Cobl, Protein cordon-bleu, Rattus norvegicus

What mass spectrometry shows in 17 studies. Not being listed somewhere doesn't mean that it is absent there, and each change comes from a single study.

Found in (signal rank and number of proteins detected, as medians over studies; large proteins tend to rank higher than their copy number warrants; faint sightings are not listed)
right atrium | no. 2000 of 5700 (1 study)
left atrium | no. 2100 of 5600 (1 study)
liver | no. 1700 of 3400 (4 studies, 700 to 4200)
INS-1E cells | no. 3500 of 10000 (1 study)
heart | no. 2900 of 6400 (3 studies, 2600 to 3600)
cardiomyocytes | no. 2900 of 5500 (1 study)
atrial cardiomyocytes | no. 2800 of 4400 (1 study)
right ventricle | no. 3200 of 5300 (1 study)
neurointermediate lobe of pituitary | no. 4000 of 7800 (1 study)
left ventricle | no. 3700 of 5400 (1 study)
hippocampus | no. 5700 of 8900 (2 studies, 4900 to 6500)

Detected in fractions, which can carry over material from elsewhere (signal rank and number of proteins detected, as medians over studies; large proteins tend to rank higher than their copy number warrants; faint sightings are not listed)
INS-1E cells, nucleus | no. 1300 of 9300 (1 study)

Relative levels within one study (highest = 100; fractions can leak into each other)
left atrium 100, right atrium 99, right ventricle 33, left ventricle 22
fractions of INS-1E cells: nucleus 100, whole 19, cytoplasm 19, membranes 17

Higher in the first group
NHE6 knockout vs wild type — hippocampus of 8.5-month-old male rats — 1.3x (n=7)
3 days of differentiation vs undifferentiated myoblasts — membrane-enriched fraction of rat L6 myoblast cell line differentiated into myotubes — 2.2x (n=3)
7-day myotubes vs undifferentiated myoblasts — membrane-enriched fraction of rat L6 myoblast cell line differentiated into myotubes — 5.6x (n=3)

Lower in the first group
thapsigargin 200 nM (16 h) vs untreated — rat INS-1E insulinoma cells — 1.7x (n=2)
thapsigargin 200 nM (24 h) vs untreated — rat INS-1E insulinoma cells — 1.6x (n=2)

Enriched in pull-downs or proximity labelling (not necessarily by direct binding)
AKAP2 immunoprecipitation vs control IgG — anti-AKAP2 immunoprecipitations from primary rat cardiac fibroblasts — quantified only in AKAP2 IP (n=3)

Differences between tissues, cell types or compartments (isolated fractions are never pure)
nucleus vs total lysate — Rattus norvegicus INS-1E cells — 4.9x higher (n=3)
left atrium vs left ventricle — heart tissue of rats — 4.6x higher (n=3)
right atrium vs right ventricle — heart tissue of rats — 3x higher (n=3)

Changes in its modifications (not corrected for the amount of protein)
S196 phosphorylation (D3ZUI5): hyperosmotic stress vs untreated — differentiated rat L6 myotubes — 2x higher (n=3)
S242 phosphorylation (D3ZUI5): DNP vs untreated — differentiated rat L6 myotubes — quantified only in DNP (n=4)
S252 phosphorylation (D3ZUI5): thapsigargin vs untreated — differentiated rat L6 myotubes — 1.8x higher (n=4)
S256 phosphorylation (D3ZUI5): hyperosmotic stress vs untreated — differentiated rat L6 myotubes — 1.9x higher (n=3)
S265 phosphorylation (D3ZUI5): aripiprazole vs untreated — differentiated rat L6 myotubes — quantified only in aripiprazole (n=4)
S278 phosphorylation (D3ZUI5): DNP vs untreated — differentiated rat L6 myotubes — 1.5x lower (n=4)
S278 phosphorylation (D3ZUI5): hyperosmotic stress vs untreated — differentiated rat L6 myotubes — 3.6x higher (n=3)
S291 phosphorylation (D3ZUI5): TPA vs untreated — differentiated rat L6 myotubes — 7.7x lower (n=3)
S291 phosphorylation (D3ZUI5): hyperosmotic stress vs untreated — differentiated rat L6 myotubes — 2.1x higher (n=3)
S31 phosphorylation (D3ZUI5): aripiprazole vs untreated — differentiated rat L6 myotubes — 1.6x higher (n=4)
S330 phosphorylation (D3ZUI5): hyperosmotic stress vs untreated — differentiated rat L6 myotubes — 3.7x lower (n=3)
S333 phosphorylation (D3ZUI5): hyperosmotic stress vs untreated — differentiated rat L6 myotubes — 4.4x lower (n=3)
S34 phosphorylation (D3ZUI5): aripiprazole vs untreated — differentiated rat L6 myotubes — 1.6x higher (n=4)
S356 phosphorylation (D3ZUI5): hyperosmotic stress vs untreated — differentiated rat L6 myotubes — 1.9x lower (n=3)
T274 phosphorylation (D3ZUI5): DNP vs untreated — differentiated rat L6 myotubes — 2x lower (n=4)
T287 phosphorylation (D3ZUI5): thapsigargin vs untreated — differentiated rat L6 myotubes — quantified only in thapsigargin (n=4)